**LPC 22:1**

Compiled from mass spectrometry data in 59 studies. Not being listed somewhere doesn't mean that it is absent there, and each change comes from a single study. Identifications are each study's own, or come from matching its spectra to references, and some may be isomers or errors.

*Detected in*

  blood plasma (Mus musculus) [9 studies]
  liver (Mus musculus) [9 studies]
  blood plasma (Homo sapiens) [7 studies]
  blood serum (Mus musculus) [4 studies]
  blood serum (Homo sapiens) [3 studies]
  feces (Mus musculus) [3 studies]
  sciatic nerve (Mus musculus) [3 studies]
  cerebral cortex (Mus musculus) [3 studies]
  ear skin (Mus musculus) [2 studies]
  kidney (Mus musculus) [2 studies]
  skeletal muscle (Mus musculus) [2 studies]
  basal ganglia (Mus musculus) [2 studies]
  cerebellum (Mus musculus) [2 studies]
  hippocampus (Mus musculus) [2 studies]
  hypothalamus (Mus musculus) [2 studies]
  medulla (Mus musculus) [2 studies]
  midbrain (Mus musculus) [2 studies]
  pons (Mus musculus) [2 studies]
  thalamus (Mus musculus) [2 studies]
  blood plasma (Rattus norvegicus) [2 studies]
  blood plasma (Canis lupus familiaris) [1 study]
  skeletal muscle (Danio rerio) [1 study]
  subcutaneous adipose tissue (Homo sapiens) [1 study]
  visceral adipose tissue (Homo sapiens) [1 study]
  esophagus (Homo sapiens) [1 study]
  prostate (Homo sapiens) [1 study]
  MCF-7 cells (Homo sapiens) [1 study]
  HT-1080 cells (Homo sapiens) [1 study]
  adrenal gland (Mus musculus) [1 study]
  small intestine (Mus musculus) [1 study]
  dorsal root ganglion (Mus musculus) [1 study]
  heart (Mus musculus) [1 study]
  epididymal adipose tissue (Mus musculus) [1 study]
  olfactory bulb (Mus musculus) [1 study]
  large intestine contents (Mus musculus) [1 study]
  large intestine contents (Mus musculus with Eggerthella lenta) [1 study]
  small intestine contents (Mus musculus) [1 study]
  small intestine contents (Mus musculus with Eggerthella lenta) [1 study]
  lung (Mus musculus) [1 study]
  heart ventricle (Mus musculus) [1 study]
  liver tumor (Mus musculus) [1 study]
  bone marrow-derived macrophages (Mus musculus) [1 study]
  white adipose tissue (Myotis lucifugus) [1 study]
  supraspinatus muscle (Rattus norvegicus) [1 study]
  distal colon (Rattus norvegicus) [1 study]
  colon (Rattus norvegicus) [1 study]
  intestinal neoplasm (Rattus norvegicus) [1 study]
  blood serum (Rattus norvegicus) [1 study]
  hippocampus (Rattus norvegicus) [1 study]
  lung (Rattus norvegicus) [1 study]

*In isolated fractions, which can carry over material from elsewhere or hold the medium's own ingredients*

  skeletal muscle, mitochondria (Mus musculus) [1 study]
  kidney cortex, mitochondria (Rattus norvegicus) [1 study]

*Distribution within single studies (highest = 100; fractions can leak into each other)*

  Mus musculus: medulla 100, pons 98, thalamus 76, cerebellum 58, down to hippocampus 21

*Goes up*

  distal colon of rats | tumor vs no tumor, without fish oil | 4.4× (n=3)
  dorsal root ganglia of male C57BL/6 mice | diet reversal to 10% fat vs continued high-fat diet, at 24 weeks | 1.6× (n=10)
  ear skin of mice at 10 weeks of age | Spade vs wild type at 10 weeks | 3.6× (n=3)
  esophageal biopsy tissue from patients | esophageal adenocarcinoma vs healthy normal esophagus | 1.6× (n=10)
  feces of female C57BL/6J mice bearing subcutaneous tumors | high-cellulose purified diet vs low-fiber purified diet, both with anti-PD-1 | 3× (n=6)
  left ventricle heart tissue of mice | infarct region 3 h after ischemia/reperfusion vs sham control | 2.3× (n=6)
  left ventricle heart tissue of mice | infarct region 24 h after ischemia/reperfusion vs sham control | 2× (n=6)
  liver of male C57BL/6J mice | aged (112 weeks) vs young (8 weeks) | 2× (n=5)
  liver of Ldlr-/- mice | myriocin vs no myriocin, both on trans-fatty-acid high-fat diet | 1.5× (n=10)

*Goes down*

  blood plasma of adult humans | metabolic syndrome (visit 1) vs control | 2.1× (n=10)
  blood plasma of mice | db/db diabetic vs db/m control | 3× (n=5)
  blood plasma of male C57BL/6 mice | high-fat diet vs control diet, at 24 weeks | 1.6× (n=8)
  blood plasma of adult male FVB/N mice | swim training (4 weeks) vs non-swimming | 1.9× (n=6)
  blood plasma of B16F10 melanoma-bearing C57BL/6 mice | SCD inhibitor CAY10566 vs vehicle, both on low oleic acid diet | 1.8× (n=6)
  blood plasma of 26-week-old female mice | alkylglycerol diet vs standard chow, in dilated cardiomyopathy | 1.5× (n=7)
  blood plasma of 26-week-old female mice | alkylglycerol diet vs standard chow, in non-transgenic mice | 1.8× (n=11)
  blood plasma of 26-week-old male mice | alkylglycerol diet vs standard chow, in dilated cardiomyopathy | 1.9× (n=8)
  blood plasma of adult male FVB/NJ mice | streptozotocin-induced diabetes (16 weeks) vs non-diabetic vehicle | 2.9× (n=6)
  blood plasma of female LDLr-/- mice | trifluoroacetate vs PBS vehicle | 1.5× (n=10)
  bone marrow-derived macrophages from mice | LPS plus IFNγ vs untreated | 3.6× (n=4)
  dorsal root ganglia of male C57BL/6 mice | high-fat diet vs control diet, at 24 weeks | 1.8× (n=10)
  ventricles of 26-week-old male mice | alkylglycerol diet vs standard chow, in dilated cardiomyopathy | 1.8× (n=8)
  ventricles of 26-week-old male mice | alkylglycerol diet vs standard chow, in non-transgenic mice | 2.5× (n=7)
  subcutaneous white adipose tissue pools from humans | obese vs lean, subcutaneous depot | 10× (n=3)
  ventricles of approximately 20-week-old female FVB/N mice | caPI3K transgene (homozygous) vs non-transgenic, females | 1.6× (n=12)

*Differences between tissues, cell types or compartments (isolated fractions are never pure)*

  brain regions of 92-week-old wild-type C57BL/6N mice | cerebellum vs cerebral cortex | 1.8× higher (n=16)